cyp-44A1 – Probable cytochrome P450 CYP44 in Caenorhabditis elegans

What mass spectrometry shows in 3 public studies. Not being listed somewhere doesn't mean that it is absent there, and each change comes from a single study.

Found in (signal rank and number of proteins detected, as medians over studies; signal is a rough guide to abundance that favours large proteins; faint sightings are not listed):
young adult; rank 3700 of 5400 (1 study)
L4 larva; rank 4000 of 6000 (1 study)

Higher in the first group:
insoluble protein aggregates from Caenorhabditis elegans; day 6 vs day 0, wild type: 1.9-fold (n=3)